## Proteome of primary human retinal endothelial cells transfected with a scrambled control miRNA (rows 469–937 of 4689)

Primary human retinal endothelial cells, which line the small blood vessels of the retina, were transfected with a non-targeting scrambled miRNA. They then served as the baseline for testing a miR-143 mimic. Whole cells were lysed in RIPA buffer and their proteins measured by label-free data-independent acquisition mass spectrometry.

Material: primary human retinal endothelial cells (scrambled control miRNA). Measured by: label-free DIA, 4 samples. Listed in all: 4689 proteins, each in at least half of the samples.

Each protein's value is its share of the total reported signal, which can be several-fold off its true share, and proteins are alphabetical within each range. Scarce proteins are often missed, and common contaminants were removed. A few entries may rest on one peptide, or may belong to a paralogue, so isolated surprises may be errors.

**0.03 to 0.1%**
gene	description
AARS1	Alanine--tRNA ligase, cytoplasmic
ACAT1	Acetyl-CoA acetyltransferase, mitochondrial
ADAMTSL1	ADAMTS-like protein 1
ADH5	Alcohol dehydrogenase class-3
AHSA1	Activator of 90 kDa heat shock protein ATPase homolog 1
AK1	Adenylate kinase isoenzyme 1
AKR1B1	Aldo-keto reductase family 1 member B1
ALDH18A1	Delta-1-pyrroline-5-carboxylate synthase
ALDH1A1	Aldehyde dehydrogenase 1A1
ALDH2	Aldehyde dehydrogenase, mitochondrial
ATP1B3	Sodium/potassium-transporting ATPase subunit beta-3
BCAT1	Branched-chain-amino-acid aminotransferase, cytosolic
BLMH	Bleomycin hydrolase
BLVRA	Biliverdin reductase A
BSG	Basigin
CAD	Multifunctional protein CAD
CALD1	Caldesmon
CAND1	Cullin-associated NEDD8-dissociated protein 1
CD44	CD44 antigen
CD59	CD59 glycoprotein
CDH5	Cadherin-5
CNDP2	Cytosolic non-specific dipeptidase
COLGALT1	Procollagen galactosyltransferase 1
COPB1	Coatomer subunit beta
COPZ1	Coatomer subunit zeta-1
COTL1	Coactosin-like protein
CPNE1	Copine-1
CRIP2	Cysteine-rich protein 2
CTSB	Cathepsin B
DDX21	Nucleolar RNA helicase 2
DDX6	Probable ATP-dependent RNA helicase DDX6
DEK	Protein DEK
DOCK4	Dedicator of cytokinesis protein 4
ECHS1	Enoyl-CoA hydratase, mitochondrial
EED	Polycomb protein EED
EIF2S2	Eukaryotic translation initiation factor 2 subunit 2
EIF3D	Eukaryotic translation initiation factor 3 subunit D
EIF5	Eukaryotic translation initiation factor 5
ELAVL1	ELAV-like protein 1
ERO1A	ERO1-like protein alpha
ESD	S-formylglutathione hydrolase
EZR	Ezrin
FLII	Protein flightless-1 homolog
FLNC	Filamin-C
GARS1	Glycine--tRNA ligase
GART	Trifunctional purine biosynthetic protein adenosine-3
GBE1	1,4-alpha-glucan-branching enzyme
GDF15	Growth/differentiation factor 15
GFPT1	Glutamine--fructose-6-phosphate aminotransferase [isomerizing] 1
GNB1	Guanine nucleotide-binding protein G(I)/G(S)/G(T) subunit beta-1
HDAC1	Histone deacetylase 1
HNRNPA0	Heterogeneous nuclear ribonucleoprotein A0
HNRNPH3	Heterogeneous nuclear ribonucleoprotein H3
HSD17B10	3-hydroxyacyl-CoA dehydrogenase type-2
HSP90AA4P	Putative heat shock protein HSP 90-alpha A4
HSPE1	10 kDa heat shock protein, mitochondrial
HUWE1	E3 ubiquitin-protein ligase HUWE1
ICAM2	Intercellular adhesion molecule 2
IDH2	Isocitrate dehydrogenase [NADP], mitochondrial
IFI16	Gamma-interferon-inducible protein 16
ITGAV	Integrin alpha-V
KARS1	Lysine--tRNA ligase
KPNA6	Importin subunit alpha-7
LAMP1	Lysosome-associated membrane glycoprotein 1
LAMP2	Lysosome-associated membrane glycoprotein 2
MAP1B	Microtubule-associated protein 1B
MAPK1	Mitogen-activated protein kinase 1
MARS1	Methionine--tRNA ligase, cytoplasmic
MAT2B	Methionine adenosyltransferase 2 subunit beta
MTDH	Protein LYRIC
MYO1C	Unconventional myosin-Ic
NAA15	N-alpha-acetyltransferase 15, NatA auxiliary subunit
NES	Nestin
OGDH	2-oxoglutarate dehydrogenase complex component E1
OLA1	Obg-like ATPase 1
P4HB	Protein disulfide-isomerase
PABPC4	Polyadenylate-binding protein 4
PDHA1	Pyruvate dehydrogenase E1 component subunit alpha, somatic form, mitochondrial
PPME1	Protein phosphatase methylesterase 1
PPP2CA	Serine/threonine-protein phosphatase 2A catalytic subunit alpha isoform
PRCP	Lysosomal Pro-X carboxypeptidase
PRKAR1A	cAMP-dependent protein kinase type I-alpha regulatory subunit
PRKCA	Protein kinase C alpha type
PRKDC	DNA-dependent protein kinase catalytic subunit
PROCR	Endothelial protein C receptor
PSMA2	Proteasome subunit alpha type-2
PSMB3	Proteasome subunit beta type-3
PSMC6	26S proteasome regulatory subunit 10B
PSMD11	26S proteasome non-ATPase regulatory subunit 11
PSMD12	26S proteasome non-ATPase regulatory subunit 12
PSMD2	26S proteasome non-ATPase regulatory subunit 2
PSMD3	26S proteasome non-ATPase regulatory subunit 3
PTTG1IP	Pituitary tumor-transforming gene 1 protein-interacting protein
RAB18	Ras-related protein Rab-18
RAB5C	Ras-related protein Rab-5C
RALA	Ras-related protein Ral-A
RALB	Ras-related protein Ral-B
RANBP1	Ran-specific GTPase-activating protein
RARS1	Arginine--tRNA ligase, cytoplasmic
RBM14	RNA-binding protein 14
RBM3	RNA-binding protein 3
RCC1	Regulator of chromosome condensation
RCC2	Protein RCC2
RECQL	ATP-dependent DNA helicase Q1
RPL19	Large ribosomal subunit protein eL19
RPL35A	Large ribosomal subunit protein eL33
RPS27L	Ribosomal protein eS27-like
RPS28	Small ribosomal subunit protein eS28
RPS29	Small ribosomal subunit protein uS14
RRM1	Ribonucleoside-diphosphate reductase large subunit
RTCB	RNA-splicing ligase RtcB homolog
RUVBL1	RuvB-like 1
RUVBL2	RuvB-like 2
SAFB	Scaffold attachment factor B1
SARNP	SAP domain-containing ribonucleoprotein
SARS1	Serine--tRNA ligase, cytoplasmic
SCARB2	Lysosome membrane protein 2
SEC22B	Vesicle-trafficking protein SEC22b
SEH1L	Nucleoporin SEH1
SEPTIN7	Septin-7
SET	Protein SET
SF1	Splicing factor 1
SF3B3	Splicing factor 3B subunit 3
SH3GL1	Endophilin-A2
SNRPA1	U2 small nuclear ribonucleoprotein A'
SNRPD2	Small nuclear ribonucleoprotein Sm D2
SNRPGP15/SNRPG	Putative small nuclear ribonucleoprotein G-like protein 15
SRP9	Signal recognition particle 9 kDa protein
SSR4	Translocon-associated protein subunit delta
STMN1	Stathmin
STOM	Stomatin
STT3A	Dolichyl-diphosphooligosaccharide--protein glycosyltransferase subunit STT3A
SUB1	Activated RNA polymerase II transcriptional coactivator p15
SYNE1	Nesprin-1
TM9SF3	Transmembrane 9 superfamily member 3
TMED10	Transmembrane emp24 domain-containing protein 10
TMSB10	Thymosin beta-10
TNPO1	Transportin-1
TRA2B	Transformer-2 protein homolog beta
TXNL1	Thioredoxin-like protein 1
UAP1L1	UDP-N-acetylhexosamine pyrophosphorylase-like protein 1
USP5	Ubiquitin carboxyl-terminal hydrolase 5
VARS1	Valine--tRNA ligase
VPS16	Vacuolar protein sorting-associated protein 16 homolog
VPS26A	Vacuolar protein sorting-associated protein 26A
VPS35	Vacuolar protein sorting-associated protein 35
VWF	von Willebrand factor
YARS1	Tyrosine--tRNA ligase, cytoplasmic
YBX1	Y-box-binding protein 1
YWHAG	14-3-3 protein gamma

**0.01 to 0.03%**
symbol	name
AASDHPPT	L-aminoadipate-semialdehyde dehydrogenase-phosphopantetheinyl transferase
ABCF1	ATP-binding cassette sub-family F member 1
ABCF2	ATP-binding cassette sub-family F member 2
ACADVL	Very long-chain specific acyl-CoA dehydrogenase, mitochondrial
ACO1	Cytoplasmic aconitate hydratase
ACO2	Aconitate hydratase, mitochondrial
ACOT9	Acyl-coenzyme A thioesterase 9, mitochondrial
ACSL3	Fatty acid CoA ligase Acsl3
ACSL4	Long-chain-fatty-acid--CoA ligase 4
ACTR1B	Beta-centractin
ADAM9	Disintegrin and metalloproteinase domain-containing protein 9
ADRM1	Proteasomal ubiquitin receptor ADRM1
AIMP2	Aminoacyl tRNA synthase complex-interacting multifunctional protein 2
ALDOC	Fructose-bisphosphate aldolase C
ALYREF	THO complex subunit 4
ANP32A	Acidic leucine-rich nuclear phosphoprotein 32 family member A
ANP32B	Acidic leucine-rich nuclear phosphoprotein 32 family member B
ANXA11	Annexin A11
ANXA3	Annexin A3
ANXA4	Annexin A4
AP1B1	AP-1 complex subunit beta-1
AP2A1	AP-2 complex subunit alpha-1
AP3B1	AP-3 complex subunit beta-1
ARHGAP1	Rho GTPase-activating protein 1
ARHGAP17	Rho GTPase-activating protein 17
ARL3	ADP-ribosylation factor-like protein 3
ARPC1A	Actin-related protein 2/3 complex subunit 1A
ARPC3	Actin-related protein 2/3 complex subunit 3
ARPC5	Actin-related protein 2/3 complex subunit 5
ATIC	Bifunctional purine biosynthesis protein ATIC
ATL3	Atlastin-3
ATP2A2	Sarcoplasmic/endoplasmic reticulum calcium ATPase 2
ATP5ME	ATP synthase F(0) complex subunit e, mitochondrial
ATP5MG	ATP synthase F(0) complex subunit g, mitochondrial
BUB3	Mitotic checkpoint protein BUB3
BZW2	eIF5-mimic protein 1
CABLES1	CDK5 and ABL1 enzyme substrate 1
CAPN1	Calpain-1 catalytic subunit
CAPZA2	F-actin-capping protein subunit alpha-2
CARM1	Histone-arginine methyltransferase CARM1
CARS1	Cysteine--tRNA ligase, cytoplasmic
CAT	Catalase
CAVIN3	Caveolae-associated protein 3
CBX3	Chromobox protein homolog 3
CCAR2	Cell cycle and apoptosis regulator protein 2
CD81	CD81 antigen
CDC42	Cell division control protein 42 homolog
CDV3	Protein CDV3 homolog
CFL2	Cofilin-2
CHD4	Chromodomain-helicase-DNA-binding protein 4
CHID1	Chitinase domain-containing protein 1
CNN2	Calponin-2
CNN3	Calponin-3
COL18A1	Collagen alpha-1(XVIII) chain
CPNE3	Copine-3
CPT1A	Carnitine O-palmitoyltransferase 1, liver isoform
CSDE1	Cold shock domain-containing protein E1
CSNK2A1	Casein kinase II subunit alpha
CTNNB1	Catenin beta-1
CTPS1	CTP synthase 1
CTSZ	Cathepsin Z
CYC1	Cytochrome c1, heme protein, mitochondrial
CYRIB	CYFIP-related Rac1 interactor B
DAB2	Disabled homolog 2
DAD1	Dolichyl-diphosphooligosaccharide--protein glycosyltransferase subunit DAD1
DAZAP1	DAZ-associated protein 1
DCTN1	Dynactin subunit 1
DDX39A	ATP-dependent RNA helicase DDX39A
DECR1	2,4-dienoyl-CoA reductase [(3E)-enoyl-CoA-producing], mitochondrial
DHRS4	Dehydrogenase/reductase SDR family member 4
DHX15	ATP-dependent RNA helicase DHX15
DLD	Dihydrolipoyl dehydrogenase, mitochondrial
DLST	Dihydrolipoyllysine-residue succinyltransferase component of 2-oxoglutarate dehydrogenase complex, mitochondrial
DNAJC3	DnaJ homolog subfamily C member 3
DNM1L	Dynamin-1-like protein
DNM2	Dynamin-2
DPYSL3	Dihydropyrimidinase-related protein 3
DTYMK	Thymidylate kinase
DYNC1LI2	Cytoplasmic dynein 1 light intermediate chain 2
DYSF	Dysferlin
ECE1	Endothelin-converting enzyme 1
ECI2	Enoyl-CoA delta isomerase 2
EFEMP1	EGF-containing fibulin-like extracellular matrix protein 1
EFHD2	EF-hand domain-containing protein D2
EFTUD2	116 kDa U5 small nuclear ribonucleoprotein component
EIF1AX	Eukaryotic translation initiation factor 1A, X-chromosomal
EIF2A	Eukaryotic translation initiation factor 2A
EIF3E	Eukaryotic translation initiation factor 3 subunit E
EIF3G	Eukaryotic translation initiation factor 3 subunit G
EIF3L	Eukaryotic translation initiation factor 3 subunit L
EIF4B	Eukaryotic translation initiation factor 4B
EIF4E	Eukaryotic translation initiation factor 4E
EIF4G1	Eukaryotic translation initiation factor 4 gamma 1
EIF4G2	Eukaryotic translation initiation factor 4 gamma 2
EIF5B	Eukaryotic translation initiation factor 5B
EIF6	Eukaryotic translation initiation factor 6
ELOVL1	Very long chain fatty acid elongase 1
EML3	Echinoderm microtubule-associated protein-like 3
EPB41L3	Band 4.1-like protein 3
EPRS1	Bifunctional glutamate/proline--tRNA ligase
EPS15	Epidermal growth factor receptor substrate 15
EXOC5	Exocyst complex component 5
F11R	Junctional adhesion molecule A
FAM98A	Protein FAM98A
FARSA	Phenylalanine--tRNA ligase alpha subunit
FARSB	Phenylalanine--tRNA ligase beta subunit
FHL2	Four and a half LIM domains protein 2
FKBP1A	Peptidyl-prolyl cis-trans isomerase FKBP1A
FKBP2	Peptidyl-prolyl cis-trans isomerase FKBP2
FKBP3	Peptidyl-prolyl cis-trans isomerase FKBP3
FLOT2	Flotillin-2
FN1	Fibronectin
FXR1	RNA-binding protein FXR1
G3BP2	Ras GTPase-activating protein-binding protein 2
GALK1	Galactokinase
GALNT1	Polypeptide N-acetylgalactosaminyltransferase 1
GIMAP4	GTPase IMAP family member 4
GLB1	Beta-galactosidase
GLG1	Golgi apparatus protein 1
GLOD4	Glyoxalase domain-containing protein 4
GLRX3	Glutaredoxin-3
GLS	Glutaminase kidney isoform, mitochondrial
GMPPB	Mannose-1-phosphate guanylyltransferase catalytic subunit beta
GMPS	GMP synthase [glutamine-hydrolyzing]
GNA11	Guanine nucleotide-binding protein subunit alpha-11
GNG12	Guanine nucleotide-binding protein G(I)/G(S)/G(O) subunit gamma-12
GNPDA1	Glucosamine-6-phosphate deaminase 1
GNS	N-acetylglucosamine-6-sulfatase
GPX8	Probable glutathione peroxidase 8
GSPT1	Eukaryotic peptide chain release factor GTP-binding subunit ERF3A
GSR	Glutathione reductase, mitochondrial
GTF2I	General transcription factor II-I
HM13	Signal peptide peptidase
HMGB3	High mobility group protein B3
HNRNPH2	Heterogeneous nuclear ribonucleoprotein H2
HNRNPUL1	Heterogeneous nuclear ribonucleoprotein U-like protein 1
HSPG2	Basement membrane-specific heparan sulfate proteoglycan core protein
HTATIP2	Protein HTATIP2
IGF2BP1	Insulin-like growth factor 2 mRNA-binding protein 1
IGF2BP2	Insulin-like growth factor 2 mRNA-binding protein 2
IKBIP	Inhibitor of nuclear factor kappa-B kinase-interacting protein
ITPR2	Inositol 1,4,5-trisphosphate-gated calcium channel ITPR2
KLC1	Kinesin light chain 1
KPNA2	Importin subunit alpha-1
KPNA3	Importin subunit alpha-4
LAMTOR1	Ragulator complex protein LAMTOR1
LAP3	Cytosol aminopeptidase
LARP1	La-related protein 1
LARS1	Leucine--tRNA ligase, cytoplasmic
LIMS1	LIM and senescent cell antigen-like-containing domain protein 1
LIMS2	LIM and senescent cell antigen-like-containing domain protein 2
LMAN1	Protein ERGIC-53
LMNB2	Lamin-B2
LONP1	Lon protease homolog, mitochondrial
LTA4H	Leukotriene A-4 hydrolase
LUC7L2	Putative RNA-binding protein Luc7-like 2
MAGED2	Melanoma-associated antigen D2
MANF	Mesencephalic astrocyte-derived neurotrophic factor
MAP1LC3B2/MAP1LC3B	Microtubule-associated protein 1 light chain 3 beta 2
MAP4K4	Mitogen-activated protein kinase kinase kinase kinase 4
MAPRE1	Microtubule-associated protein RP/EB family member 1
MBNL1	Muscleblind-like protein 1
MCM2	DNA replication licensing factor MCM2
MCM3	DNA replication licensing factor MCM3
MCM5	DNA replication licensing factor MCM5
MCTS1	Malignant T-cell-amplified sequence 1
MGST3	Glutathione S-transferase 3, mitochondrial
MICAL1	[F-actin]-monooxygenase MICAL1
MOGS	Mannosyl-oligosaccharide glucosidase
MPDU1	Mannose-P-dolichol utilization defect 1 protein
MTAP	S-methyl-5'-thioadenosine phosphorylase
NAGK	N-acetyl-D-glucosamine kinase
NARS1	Asparagine--tRNA ligase, cytoplasmic
NCEH1	Neutral cholesterol ester hydrolase 1
NECAP2	Adaptin ear-binding coat-associated protein 2
NOMO2	BOS complex subunit NOMO2
NOP58	Nucleolar protein 58
NPEPPS	Puromycin-sensitive aminopeptidase
NRAS	GTPase NRas
NSUN2	RNA cytosine C(5)-methyltransferase NSUN2
NUDC	Nuclear migration protein nudC
NUDT21	Cleavage and polyadenylation specificity factor subunit 5
NUDT5	ADP-sugar pyrophosphatase
NUMA1	Nuclear mitotic apparatus protein 1
NUP93	Nuclear pore complex protein Nup93
OAT	Ornithine aminotransferase, mitochondrial
OSTC	Oligosaccharyltransferase complex subunit OSTC
OXSR1	Serine/threonine-protein kinase OSR1
P3H1	Prolyl 3-hydroxylase 1
P3H3	Prolyl 3-hydroxylase 3
PAK2	Serine/threonine-protein kinase PAK 2
PALM2AKAP2	PALM2-AKAP2 fusion protein
PAPSS2	Bifunctional 3'-phosphoadenosine 5'-phosphosulfate synthase 2
PARK7	Parkinson disease protein 7
PARP1	Poly [ADP-ribose] polymerase 1
PDCD4	Programmed cell death protein 4
PDCD6IP	Programmed cell death 6-interacting protein
PDIA5	Protein disulfide-isomerase A5
PDLIM1	PDZ and LIM domain protein 1
PDLIM4	PDZ and LIM domain protein 4
PEPD	Xaa-Pro dipeptidase
PFAS	Phosphoribosylformylglycinamidine synthase
PGM2	Phosphopentomutase
PGM2L1	Glucose 1,6-bisphosphate synthase
PHB1	Prohibitin 1
PIR	Pirin
PITRM1	Presequence protease, mitochondrial
PKN2	Serine/threonine-protein kinase N2
PLD3	5'-3' exonuclease PLD3
PLOD1	Procollagen-lysine,2-oxoglutarate 5-dioxygenase 1
PLOD3	Multifunctional procollagen lysine hydroxylase and glycosyltransferase LH3
PMM2	Phosphomannomutase 2
PPA1	Inorganic pyrophosphatase
PPFIBP1	Liprin-beta-1
PRDX2	Peroxiredoxin-2
PRDX3	Thioredoxin-dependent peroxide reductase, mitochondrial
PRDX4	Peroxiredoxin-4
PRKAR2B	cAMP-dependent protein kinase type II-beta regulatory subunit
PRPF8	Pre-mRNA-processing-splicing factor 8
PRPS1	Ribose-phosphate pyrophosphokinase 1
PRSS23	Serine protease 23
PSAT1	Phosphoserine aminotransferase
PSMB5	Proteasome subunit beta type-5
PSMC3	26S proteasome regulatory subunit 6A
PSMC4	26S proteasome regulatory subunit 6B
PSMD1	26S proteasome non-ATPase regulatory subunit 1
PSMD14	26S proteasome non-ATPase regulatory subunit 14
PSMD4	26S proteasome non-ATPase regulatory subunit 4
PSMD6	26S proteasome non-ATPase regulatory subunit 6
PSMD7	26S proteasome non-ATPase regulatory subunit 7
PSME2	Proteasome activator complex subunit 2
PTGR1	Prostaglandin reductase 1
PTPN1	Tyrosine-protein phosphatase non-receptor type 1
PUF60	Poly(U)-binding-splicing factor PUF60
PYGM	Glycogen phosphorylase, muscle form
QKI	KH domain-containing RNA-binding protein QKI
RAB14	Ras-related protein Rab-14
RALY	RNA-binding protein Raly
RBBP7	Histone-binding protein RBBP7
RBM25	RNA-binding protein 25
RBM39	RNA-binding protein 39
RBM4	RNA-binding protein 4
RBM8A	RNA-binding protein 8A
REXO2	Oligoribonuclease, mitochondrial
RHOA	Transforming protein RhoA
RNH1	Ribonuclease inhibitor
RPL29	Large ribosomal subunit protein eL29
RPL37A	Large ribosomal subunit protein eL43
RPLP1	Large ribosomal subunit protein P1
RPLP2	Large ribosomal subunit protein P2
RPS21	Small ribosomal subunit protein eS21
RPS4Y1	Small ribosomal subunit protein eS4, Y isoform 1
RPSA	Small ribosomal subunit protein uS2
RRAS	Ras-related protein R-Ras
RSL1D1	Ribosomal L1 domain-containing protein 1
SBDS	Ribosome maturation protein SBDS
SCYL1	N-terminal kinase-like protein
SDCBP	Syntenin-1
SDHB	Succinate dehydrogenase [ubiquinone] iron-sulfur subunit, mitochondrial
SEC24C	Protein transport protein Sec24C
SEC61G	Protein transport protein Sec61 subunit gamma
SEPTIN11	Septin-11
SERPINB8	Serpin B8
SF3B2	Splicing factor 3B subunit 2
SFXN3	Sideroflexin-3
SH3BGRL3	SH3 domain-binding glutamic acid-rich-like protein 3
SLC25A13	Electrogenic aspartate/glutamate antiporter SLC25A13, mitochondrial
SLC3A2	Amino acid transporter heavy chain SLC3A2
SLIRP	SRA stem-loop-interacting RNA-binding protein, mitochondrial
SNRPD1	Small nuclear ribonucleoprotein Sm D1
SNTB2	Beta-2-syntrophin
SPCS2	Signal peptidase complex subunit 2
SRPRB	Signal recognition particle receptor subunit beta
SRRT	Serrate RNA effector molecule homolog
SRSF10	Serine/arginine-rich splicing factor 10
SRSF11	Serine/arginine-rich splicing factor 11
SRSF9	Serine/arginine-rich splicing factor 9
SUMO2	Small ubiquitin-related modifier 2
SUPT16H	FACT complex subunit SPT16
SWAP70	Switch-associated protein 70
SYNE3	Nesprin-3
SYPL1	Synaptophysin-like protein 1
TARDBP	TAR DNA-binding protein 43
TCEA1	Transcription elongation factor A protein 1
TFRC	Transferrin receptor protein 1
THOP1	Thimet oligopeptidase
THRAP3	Thyroid hormone receptor-associated protein 3
TIA1	Cytotoxic granule associated RNA binding protein TIA1
TIGAR	Fructose-2,6-bisphosphatase TIGAR
TJP2	Tight junction protein 2
TLN2	Talin-2
TM9SF2	Transmembrane 9 superfamily member 2
TMED2	Transmembrane emp24 domain-containing protein 2
TMED9	Transmembrane emp24 domain-containing protein 9
TMEM43	Transmembrane protein 43
TMX3	Protein disulfide-isomerase TMX3
TOMM40	Mitochondrial import receptor subunit TOM40 homolog
TOR1AIP1	Torsin-1A-interacting protein 1
TRA2A	Transformer-2 protein homolog alpha
TRAP1	Heat shock protein 75 kDa, mitochondrial
TST	Thiosulfate sulfurtransferase
TTLL12	Tubulin--tyrosine ligase-like protein 12
TUBB3	Tubulin beta-3 chain
TXN	Thioredoxin
UAP1	UDP-N-acetylhexosamine pyrophosphorylase
UBA2	SUMO-activating enzyme subunit 2
UFD1	Ubiquitin recognition factor in ER-associated degradation protein 1
UGGT1	UDP-glucose:glycoprotein glucosyltransferase 1
UGP2	UTP--glucose-1-phosphate uridylyltransferase
UPF1	Regulator of nonsense transcripts 1
UQCRC2	Cytochrome b-c1 complex subunit 2, mitochondrial
USO1	General vesicular transport factor p115
USP9X	Ubiquitin carboxyl-terminal hydrolase 9X
VPS29	Vacuolar protein sorting-associated protein 29
VPS4B	Vacuolar protein sorting-associated protein 4B
XPNPEP1	Xaa-Pro aminopeptidase 1
XPO1	Exportin-1
YWHAH	14-3-3 protein eta
YWHAQ	14-3-3 protein theta